Title: Arabidopsis thaliana AHL19 AT-hook motif nuclear-localized protein 19

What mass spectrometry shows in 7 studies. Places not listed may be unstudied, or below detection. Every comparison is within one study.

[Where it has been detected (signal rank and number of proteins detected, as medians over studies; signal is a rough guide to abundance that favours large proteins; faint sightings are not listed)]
- root; #2200 of 4700 (4 studies, 1800 to 4600)

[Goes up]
- nitrogen starvation vs control with nitrogen, in Arabidopsis thaliana Col-0 plants: 1.6× (n=4)
- nitrogen starvation vs control with nitrogen, in atg5 knockout, in Arabidopsis thaliana plants: 2× (n=4)
- nitrogen starvation vs control with nitrogen, in atg8 nine-gene mutant, in Arabidopsis thaliana plants: 1.5× (n=4)

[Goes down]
- lon1-1 mutant vs wild type Col-0, in 8-day-old dark-grown seedlings of Arabidopsis thaliana: 2.3× (n=3)

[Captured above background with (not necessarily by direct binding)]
- VRN1-FLAG line #37 IP vs IP in wild type without the transgene, in anti-FLAG immunoprecipitates from crosslinked nuclei of Arabidopsis thaliana seedlings: 7.8× (n=2)